== Serine/threonine-protein kinase N2 (Pkn2) in Mus musculus ==

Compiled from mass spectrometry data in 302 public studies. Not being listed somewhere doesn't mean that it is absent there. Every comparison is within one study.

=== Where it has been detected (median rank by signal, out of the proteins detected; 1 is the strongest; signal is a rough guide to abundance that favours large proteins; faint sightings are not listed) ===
  fetal liver HSPCs	#630 of 3800 (1 study)
  Hepa 1-6 cells	#1100 of 7800 (1 study)
  ML-1 cells	#1000 of 7000 (1 study)
  B16-F10 cells	#1300 of 7400 (1 study)
  lung fibroblasts	#1300 of 7100 (1 study)
  anterior presomitic mesoderm	#1400 of 7500 (1 study)
  glomeruli	#1600 of 9700 (1 study)
  MH22a cells	#1300 of 6300 (1 study)
  embryo head	#1400 of 7400 (1 study)
  nucleus pulposus	#1100 of 4300 (1 study)
  KP-1 cells	#1100 of 3600 (1 study)
  posterior presomitic mesoderm	#1500 of 7400 (1 study)
  somites	#1600 of 7500 (1 study)
  E0771 cells	#1500 of 6000 (1 study)
  lung adenocarcinoma cells	#1500 of 5500 (1 study)
  B16 cells	#1500 of 5600 (1 study)
  fibroblasts	#1600 of 6400 (2 studies, 1500 to 1800)
  podocytes	#1600 of 5500 (2 studies, 860 to 2300)
  kidney glomerulus	#2100 of 8800 (1 study)
  activated CD4+ T cells	#1500 of 4600 (2 studies, 1500 to 1600)
  cortical astrocytes	#1900 of 6500 (1 study)
  head	#1800 of 5800 (1 study)
  embryo	#1800 of 5700 (1 study)
  MPC3 cells	#1200 of 2500 (1 study)
  KPK cells	#1500 of 3700 (1 study)
  spermatocytes	#2100 of 7000 (1 study)
  neural stem cells	#2000 of 6500 (2 studies, 1500 to 2500)
  GT1-7 cells	#1600 of 4200 (1 study)
  tenocytes	#2000 of 6200 (1 study)
  NIH-3T3 cells	#1900 of 5700 (5 studies, 1400 to 2400)
  embryonic fibroblasts	#2000 of 6400 (20 studies, middle half 1700 to 2400)
  C2C12 cells	#2200 of 7200 (1 study)
  cardiac outflow tract	#2100 of 6200 (1 study)
  thoracic aorta	#2400 of 7900 (1 study)
  liver endothelial cells	#1700 of 4100 (1 study)
  neocortex	#1900 of 5100 (1 study)
  MEF cells	#1900 of 5100 (1 study)
  spinal cord neural stem cells	#2000 of 5400 (1 study)
  NSC-34 cells	#2200 of 6300 (1 study)
  CT26 cells	#1300 of 2100 (1 study)
  pericytes	#2000 of 5000 (1 study)
  colon epithelial cells	#2400 of 6800 (3 studies, 1600 to 3000)
  iKras PDAC cells	#2100 of 5100 (1 study)
  CGR8 cells	#2200 of 6000 (1 study)
  heart left ventricle	#2100 of 5100 (2 studies, 1700 to 2500)
  spinal cord macrophages	#2700 of 8400 (1 study)
  mIMCD-3 cells	#2100 of 5100 (2 studies, 1700 to 2500)
  LM3 cells	#2200 of 5800 (1 study)
  abscess interface (Mus musculus with Staphylococcus aureus)	#1400 of 2200 (1 study)
  hepatoma cells	#2800 of 8600 (1 study)
  forebrain	#2700 of 7600 (1 study)
  LLC cells	#2300 of 5500 (1 study)
  skin fibroblasts	#2300 of 5400 (1 study)
  glomerulus	#2400 of 6100 (3 studies, 2100 to 2900)
  lung	#2500 of 6300 (15 studies, middle half 1900 to 2700)
  brain endothelial cells	#2500 of 6400 (2 studies, 1800 to 3200)
  stomach	#2700 of 7700 (3 studies, 2600 to 3200)
  testis	#2400 of 5900 (7 studies, 1000 to 4600)
  pancreatic cancer cells	#2700 of 7100 (1 study)
  ileum	#2600 of 6100 (1 study)
  primary myoblasts	#2300 of 5000 (2 studies, 1800 to 2900)
  B cells	#2800 of 7000 (2 studies, 1700 to 3900)
  cortical GFP-negative cells	#2300 of 4700 (1 study)
  naive CD4+ T cells	#2200 of 4200 (2 studies)
  embryonic stem cells	#2500 of 5200 (21 studies, middle half 2000 to 2900)
  bone marrow	#3000 of 7600 (2 studies, 2300 to 3700)
  kidney	#2700 of 6300 (12 studies, middle half 2500 to 3100)
  immortalized macrophages	#2400 of 4900 (1 study)
  mast cells	#2800 of 6600 (1 study)
  pancreatic cancer organoids	#2500 of 5100 (1 study)
  activated B cells	#3100 of 7800 (2 studies, 2700 to 3500)
  gastruloids	#2500 of 5000 (1 study)
  Pfa1 cells	#2200 of 4100 (1 study)
  liver sinusoidal endothelial cells	#2900 of 6500 (1 study)
  bEnd.3 cells	#2600 of 5300 (2 studies, 2200 to 3000)
  N9 microglia	#2800 of 6300 (1 study)
  proximal colon	#2800 of 5900 (1 study)
  CLU177 cells	#2300 of 4100 (1 study)
  spermatogonia	#3100 of 7300 (1 study)
  pancreatic epithelial cells	#2600 of 5400 (1 study)
  glomerular endothelial cells	#2300 of 4000 (1 study)
  large intestine	#3100 of 7300 (1 study)
  distal colon	#2800 of 6000 (1 study)
  AML12 cells	#2800 of 5800 (2 studies, 2600 to 3000)
  lung neutrophils	#2400 of 4200 (1 study)
  muscle	#2200 of 3500 (1 study)
  pancreas	#3100 of 7000 (3 studies, 1200 to 4300)
  microglia	#3200 of 7400 (1 study)
  intestine	#3300 of 7800 (2 studies, 3200 to 3400)
  lung tumor	#2800 of 5500 (1 study)
  MIN6 cells	#3400 of 8300 (1 study)
  small cell lung cancer cells	#2900 of 5700 (1 study)
  hepatocytes	#3400 of 7700 (2 studies, 2000 to 4700)
  mesangial cells	#2300 of 3500 (1 study)
  calvaria	#2600 of 4600 (1 study)
  lymph node T cells	#3200 of 7000 (1 study)
  pluripotent stem cells	#3200 of 7000 (1 study)
  pancreatic islets	#3300 of 7200 (4 studies, 2600 to 4500)
  muscle stem cells	#3000 of 5900 (2 studies, 2800 to 3100)
  heart	#2700 of 4800 (10 studies, middle half 2200 to 3300)
  colon	#3400 of 7500 (5 studies, 2100 to 4700)
  cardiomyocytes	#3000 of 5800 (2 studies, 2300 to 3600)
  blood progenitor cells	#3600 of 8300 (1 study)
  spleen	#3400 of 7500 (9 studies, middle half 2900 to 3800)
  ovary	#3300 of 6900 (2 studies, 2600 to 4000)
  colon epithelium (Mus musculus with Citrobacter rodentium)	#3200 of 6300 (1 study)
  Neuro-2a cells	#3400 of 7200 (2 studies, 3300 to 3500)
  cecum	#2600 of 4200 (1 study)
  subcutaneous adipose tissue	#3800 of 8700 (1 study)
  paw skin	#3400 of 6900 (2 studies, 3300 to 3400)
  jejunum	#3500 of 7600 (2 studies, 3400 to 3600)
  spinal cord stem cell cultures	#2900 of 4900 (1 study)
  gonadal adipose tissue	#3300 of 6400 (1 study)
  MutuDC cells	#3300 of 6400 (1 study)
  liver	#3300 of 6400 (31 studies, middle half 2900 to 3800)
  pelvis	#3200 of 6100 (1 study)
  visceral adipose tissue	#3900 of 8700 (1 study)
  Th2 cells	#3500 of 7200 (2 studies, 3300 to 3800)
  inhibitory forebrain neurons	#2600 of 3800 (1 study)
  aorta	#2800 of 4600 (2 studies, 2800 to 2900)
  cytotoxic T cells	#3400 of 6700 (4 studies, 3200 to 3800)
  femur	#3300 of 6200 (1 study)
  kidney tubules	#3300 of 6100 (2 studies, 3000 to 3600)
  diaphragm	#3300 of 6100 (1 study)
  retina	#3500 of 6700 (4 studies, 2300 to 5400)
  forearm bone	#3400 of 6400 (1 study)
  small intestine	#3300 of 6000 (2 studies, 2500 to 4200)
  astrocytes	#3600 of 6800 (2 studies, 2800 to 4400)
  left atrium	#3200 of 5500 (1 study)
  subcutaneous white adipose tissue	#3400 of 6100 (3 studies, 2400 to 4400)
  calvarial osteoblasts	#3000 of 4800 (1 study)
  retinal progenitor cells	#3000 of 4700 (1 study)
  soleus muscle	#3100 of 5000 (2 studies, 3000 to 3200)
  CD8+ T cells	#3700 of 6900 (8 studies, middle half 3000 to 4200)
  adipose tissue	#3600 of 6500 (1 study)
  left ventricle	#3200 of 5100 (2 studies, 3000 to 3400)
  thymus	#4000 of 7900 (2 studies, 3700 to 4300)
  cortical neurons	#3500 of 6200 (2 studies, 3300 to 3800)
  bone marrow-derived macrophages	#3600 of 6300 (5 studies, 3000 to 4400)
  embryonic cerebral cortex	#3600 of 6200 (2 studies, 3100 to 4000)
  dorsal root ganglion	#4300 of 8800 (2 studies, 3900 to 4700)
  right ventricle	#3200 of 5000 (2 studies, 3200 to 3300)
  sciatic nerve	#3800 of 7000 (3 studies, 3400 to 4100)
  right atrium	#3400 of 5500 (1 study)
  T cells	#4000 of 7400 (1 study)
  IMG microglial cells	#4100 of 7700 (2 studies)
  brain	#4200 of 7700 (6 studies, 1000 to 4900)
  gonadal white adipocytes	#4200 of 7600 (1 study)
  cancer-associated fibroblasts	#3700 of 5500 (1 study)
  skeletal muscle	#4000 of 6500 (3 studies, 2000 to 4100)
  brown adipose tissue	#3900 of 6000 (4 studies, 2700 to 4100)
  blood myeloid cells	#4000 of 6000 (1 study)
  RAW264.7 cells	#4000 of 6200 (1 study)
  CD4+ T cells	#4400 of 7200 (4 studies, 3800 to 4800)
  round spermatids	#4300 of 7000 (1 study)
  striatum	#4700 of 8300 (2 studies, 4200 to 5300)
  hematopoietic progenitor cells	#4300 of 6600 (1 study)
  intestinal epithelial cells	#4500 of 7300 (1 study)
  BV-2 cells	#4800 of 8100 (1 study)
  J774A.1 cells	#4100 of 5900 (1 study)
  spinal cord	#4500 of 6900 (1 study)
  hippocampus	#4800 of 8000 (2 studies, 4700 to 5000)
  cultured microglia	#4600 of 7000 (1 study)
  hippocampal neurons	#4800 of 7300 (2 studies, 4000 to 5500)
  thalamus	#5800 of 8800 (1 study)

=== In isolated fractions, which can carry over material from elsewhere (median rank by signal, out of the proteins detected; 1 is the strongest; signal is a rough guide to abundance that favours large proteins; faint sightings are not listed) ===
  brown adipocytes, mitochondria	#710 of 3200 (1 study)
  T-cell blasts, T-cell immunological synaptosomes	#850 of 3300 (1 study)
  C2C12 cells, cytoplasm	#1800 of 6900 (1 study)

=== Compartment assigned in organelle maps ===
  plasma membrane	E14TG2a cells

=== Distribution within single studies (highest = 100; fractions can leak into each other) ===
  kidney 100, liver 79, brain 55
  lung 100, stomach 96, skeletal muscle 93, small intestine 84, down to brain 27
  fractions of 4T1 cells: small extracellular vesicles 100, blebbisomes 87, large extracellular vesicles 80, motile vesicles 56, down to 2800 g pellet 42

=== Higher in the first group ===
  LPS + IL-4 stimulation vs naive [primary B cells from mouse lymph nodes, activated in culture]: 2.1-fold (n=3)
  activated vs naive [primary B cells from mouse lymph nodes]: 2.3-fold (n=3)
  hepatocyte-specific Atg7 knockout vs control [cytoplasmic fraction of livers from 3-month-old C57BL/6 mice]: 1.9-fold
  IFN-γ and LPS (24 h) vs untreated [mouse RAW264.7 macrophage cell line]: 3-fold (n=3, technical repeats)

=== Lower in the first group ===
  CYLD-deficient vs wild-type, day 3 of reprogramming [mouse embryonic fibroblasts and early iPSC colonies during reprogramming with Yamanaka factors]: 1.6-fold (n=3)
  IgE, IL-4 and IL-33 vs untreated [cultured primary mouse mast cells]: 1.6-fold (n=4)
  osmotic stress (sucrose 450 mosm/L, 24 h) vs control medium, both mock transfected [mouse embryonic fibroblast (MEF) cells]: 1.8-fold (n=5)
  Ndufs4 knockout vs non-targeting control [allograft tumors of mouse melanoma cells grown in C57BL/6 mice]: 1.3-fold (n=4)
  4F mini-oocytes (day 21) vs in vivo fully grown oocytes [oocyte-like cells (mini-oocytes) induced in culture from mouse embryonic stem cells vs fully grown oocytes collected from ovaries of mice]: 3.5-fold (n=3)
  E15.5 vs E14 [neocortex lysate of CD-1 mice]: 2-fold (n=3)
  early pachytene vs zygotene spermatocytes [sorted male germ cells from mouse testis]: 2.5-fold (n=3)

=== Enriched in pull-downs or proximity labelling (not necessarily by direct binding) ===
  astrocyte TurboID pull-down vs tdTomato control pull-down, both LPS-injected [streptavidin pull-downs of biotinylated proteins from cortex of adult mice with astrocyte-specific AAV expression]: 5.7-fold (n=3)
  BIN1 isoform 1-TurboID vs cytosolic TurboID proximity labeling [streptavidin pull-downs of TurboID-biotinylated proteins from mouse N2a neuroblastoma cells stably expressing TurboID, labelled with 50 µM biotin for 30 min]: 2-fold (n=3)

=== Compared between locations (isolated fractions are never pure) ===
  MoVes vs small EVs [extracellular vesicles from mouse 4T1 breast cancer cells]: 1.6-fold lower (n=3)
  MoVes vs large EVs [extracellular vesicles from mouse 4T1 breast cancer cells]: 1.6-fold lower (n=3)
  isolated brain endothelial cells vs full brain tissue [Mus musculus]: 11-fold higher (n=4)
  GFP-positive interneurons vs GFP-negative cells, both sham [Mus musculus]: 1.8-fold lower (n=6)
  kidney vs brain [Mus musculus]: 1.8-fold higher (n=2)
  liver vs brain [Mus musculus]: 1.4-fold higher (n=2)
  nucleus vs cytosol [mouse neural stem cells]: 1.5-fold higher (n=4)
  TIS vs parental cell lysate [Mus musculus T-cell blasts]: 20-fold higher (n=3)
  exosomes vs parental cell lysate [Mus musculus T-cell blasts]: 3.5-fold higher (n=3)
  TIS vs parental cell lysate [Mus musculus T-cell blasts]: 9.5-fold higher (n=3)
  exosomes vs parental cell lysate [Mus musculus T-cell blasts]: 6.1-fold higher (n=3)

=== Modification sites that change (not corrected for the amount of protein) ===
  S127 phosphorylation (Q8BWW9): 32 °C vs 37 °C, both in 350 mOsm/l medium [quiescent primary lung fibroblasts from mice, grown to confluence in culture]: 7.6-fold lower (n=2)
  S305 phosphorylation (Q8BWW9): insulin stimulation vs no insulin, both untreated [3T3-L1 adipocytes differentiated in culture from fibroblasts]: quantified only in control insulin (n=4)
  S305 phosphorylation (Q8BWW9): insulin (100 nM, 10 min) vs no insulin, in control cells [mouse 3T3-L1 adipocytes differentiated in culture]: 23-fold higher (n=6)
  S305 phosphorylation (Q8BWW9): insulin (100 nM, 10 min) vs no insulin, in dexamethasone-treated cells [mouse 3T3-L1 adipocytes differentiated in culture]: quantified only in dex insulin (n=4)
  S305 phosphorylation (Q8BWW9): insulin (100 nM, 10 min) vs no insulin, in MPQ-treated cells [mouse 3T3-L1 adipocytes differentiated in culture]: quantified only in MPQ insulin (n=4)
  S305 phosphorylation (Q8BWW9): TNF vs untreated, both insulin-stimulated [mouse 3T3-L1 adipocytes differentiated in culture]: 2.3-fold lower (n=4)
  S305 phosphorylation (Q8BWW9): 32 °C vs 37 °C, both in 350 mOsm/l medium [quiescent primary lung fibroblasts from mice, grown to confluence in culture]: 1.3-fold lower (n=2)
  S359 phosphorylation (Q8BWW9): HBSS starvation (1 h) vs fed DMEM, in ULK1-re-expressing cells [ULK1/ULK2 double knockout mouse embryonic fibroblasts]: 1.8-fold lower (n=5)
  S359 phosphorylation (Q8BWW9): etoposide (0.5 µM, 4 h) vs untreated [mouse embryonic stem cells grown in SILAC medium]: 3.3-fold lower (n=2)
  S582 phosphorylation (Q8BWW9): insulin stimulation vs no insulin, both untreated [3T3-L1 adipocytes differentiated in culture from fibroblasts]: 2-fold higher (n=4)
  S582 phosphorylation (Q8BWW9): insulin (100 nM, 10 min) vs no insulin, in control cells [mouse 3T3-L1 adipocytes differentiated in culture]: 1.9-fold higher (n=6)
  S582 phosphorylation (Q8BWW9): insulin (100 nM, 10 min) vs no insulin, in dexamethasone-treated cells [mouse 3T3-L1 adipocytes differentiated in culture]: 1.6-fold higher (n=4)
  S582 phosphorylation (Q8BWW9): insulin (100 nM, 10 min) vs no insulin, in MPQ-treated cells [mouse 3T3-L1 adipocytes differentiated in culture]: 1.7-fold higher (n=4)
  S582 phosphorylation (Q8BWW9): insulin (100 nM, 10 min) vs no insulin, in antimycin A-treated cells [mouse 3T3-L1 adipocytes differentiated in culture]: 1.7-fold higher (n=4)
  S582 phosphorylation (Q8BWW9): chronic insulin vs untreated, both insulin-stimulated [mouse 3T3-L1 adipocytes differentiated in culture]: 2.8-fold lower (n=4)
  S582 phosphorylation (Q8BWW9): JAK2 V617F vs wild-type JAK2, both untreated [mouse Ba/F3 pro-B cells expressing JAK2]: 2.4-fold higher (n=4)
  S582 phosphorylation (Q8BWW9): EPO vs untreated, wild-type JAK2 [mouse Ba/F3 pro-B cells expressing JAK2]: 2.9-fold higher (n=4)
  S582 phosphorylation (Q8BWW9): quizartinib (24 h) vs untreated [mouse Ba/F3 cells expressing FLT3-ITD with the insertion in the juxtamembrane domain]: 2.5-fold lower (n=4)
  S582 phosphorylation (Q8BWW9): quizartinib (24 h) vs untreated [mouse Ba/F3 cells expressing FLT3-ITD with the insertion in the tyrosine kinase domain]: 3.6-fold lower (n=4)
  S582 phosphorylation (Q8BWW9): 30 min of epiblast-like cell induction vs untreated [mouse embryonic stem cells (E14TG2a) differentiated towards epiblast-like cells]: 3.2-fold higher (n=4)
  S582 phosphorylation (Q8BWW9): 4OHT induction of cRAF-ErT2 (2 h) vs non-induced, both with DMSO [Erk1-knockout, Erk2-null mouse embryonic stem cells expressing analogue-sensitive Erk2 Q103A and inducible cRAF-ErT2]: 2.1-fold higher (n=3)
  S582 phosphorylation (Q8BWW9): 1-NM-PP1 vs DMSO pretreatment, both with 4OHT induction [Erk1-knockout, Erk2-null mouse embryonic stem cells expressing analogue-sensitive Erk2 Q103A and inducible cRAF-ErT2]: 1.7-fold lower (n=3)
  S582 phosphorylation (Q8BWW9): pilocarpine-induced status epilepticus vs mock treatment, both 4 h after, diazepam given to both [hippocampus of adult male C57BL/6N mice]: 1.4-fold higher (n=4)
  S582 phosphorylation (Q8BWW9): pilocarpine-induced status epilepticus vs mock treatment, both 24 h after, diazepam given to both [hippocampus of adult male C57BL/6N mice]: 1.8-fold higher (n=4)
  S582 phosphorylation (Q8BWW9): long-acting glucagon analogue vs vehicle, chow diet [liver of mice]: 2.2-fold higher (n=4)
  S582 phosphorylation (Q8BWW9): Fgfr2 lacking exon 18 overexpression vs GFP [mouse NMuMG mammary epithelial cells stably expressing the indicated construct]: 1.6-fold higher (n=4)
  S582 phosphorylation (Q8BWW9): Fgfr2 lacking exon 18 fused to Bicc1 vs full-length Fgfr2 fused to Bicc1 [mouse NMuMG mammary epithelial cells stably expressing the indicated construct]: 1.6-fold higher (n=3)
  S619 phosphorylation (Q8BWW9): Fgfr2 lacking exon 18 overexpression vs GFP [mouse NMuMG mammary epithelial cells stably expressing the indicated construct]: 1.7-fold lower (n=4)
  S621 phosphorylation (Q8BWW9): HBSS starvation (1 h) vs fed DMEM, in ULK1-re-expressing cells [ULK1/ULK2 double knockout mouse embryonic fibroblasts]: 1.5-fold lower (n=5)
  S621 phosphorylation (Q8BWW9): Fgfr2 lacking exon 18 overexpression vs GFP [mouse NMuMG mammary epithelial cells stably expressing the indicated construct]: 1.6-fold lower (n=4)
  S621 phosphorylation (Q8BWW9): Fgfr2 lacking exon 18 fused to Bicc1 vs full-length Fgfr2 fused to Bicc1 [mouse NMuMG mammary epithelial cells stably expressing the indicated construct]: 2.6-fold lower (n=3)
  T957 phosphorylation (Q8BWW9): chronic insulin vs untreated, both insulin-stimulated [mouse 3T3-L1 adipocytes differentiated in culture]: 1.7-fold lower (n=4)
  Y623 phosphotyrosine (Q8BWW9): Fgfr2 lacking exon 18 vs full-length Fgfr2 [mouse NMuMG mammary epithelial cells stably expressing the indicated construct]: 4.7-fold higher (n=3)
  Y675 phosphotyrosine (Q8BWW9): Fgfr2 lacking exon 18 vs full-length Fgfr2 [mouse NMuMG mammary epithelial cells stably expressing the indicated construct]: 5.9-fold higher (n=3)